Title: Phosphosite changes in DCMU-treated Marchantia polymorpha Tak-1 after 30 minutes of blue light

With photosystem II electron transport blocked by DCMU, Marchantia polymorpha Tak-1 plants were compared after 30 minutes of blue light and at time zero. This design isolates phosphorylation responses to blue light that occur without photosynthetic activity. Phosphopeptides were enriched and quantified by label-free LC-MS/MS.

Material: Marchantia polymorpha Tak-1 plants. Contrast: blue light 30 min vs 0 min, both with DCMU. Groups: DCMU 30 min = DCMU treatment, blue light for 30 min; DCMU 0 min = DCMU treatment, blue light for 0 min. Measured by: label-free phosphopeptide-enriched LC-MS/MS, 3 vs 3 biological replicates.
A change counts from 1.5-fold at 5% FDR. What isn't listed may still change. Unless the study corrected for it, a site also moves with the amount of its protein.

Of 606 phosphorylation sites tested, 6 were higher and 2 lower in “DCMU 30 min” than in “DCMU 0 min”.

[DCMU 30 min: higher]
id,residue,protein,fold
Mapoly0133s0008.1[KOG0610]Putativeserine,S34,Mapoly0133s0008.1,28-fold
Mapoly0027s0090.1[GO:0008270]zincionbind,S425,Mapoly0027s0090.1,9.2-fold
Mapoly0002s0337.1[GO:0016020]membrane,T860,Mapoly0002s0337.1,7.3-fold
Mapoly0002s0337.1[GO:0016020]membrane,T856,Mapoly0002s0337.1,7.1-fold
Mapoly0032s0130.1[3.1.4.11]Phosphoinosit,S308,Mapoly0032s0130.1 [3.1.4.11] Phosphoinositide phospholipase C.,3.7-fold
Mapoly0032s0130.1[3.1.4.11]Phosphoinosit,S309,Mapoly0032s0130.1 [3.1.4.11] Phosphoinositide phospholipase C.,3.3-fold

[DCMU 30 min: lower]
id,site,protein,fold
Mapoly0136s0015.1[PF00651]BTB/POZdomain,S528,Mapoly0136s0015.1,7.2-fold
Mapoly0039s0070.1[PF06825]Heatshockfacto,S203,Mapoly0039s0070.1,4.1-fold

Increases include S34 of the putative kinase Mapoly0133s0008, T856 and T860 of the membrane protein Mapoly0002s0337, and two neighbouring sites on a phosphoinositide-specific phospholipase C. No proton-exporting ATPase site is among the changes, in line with those responses needing photosynthetic electron transport.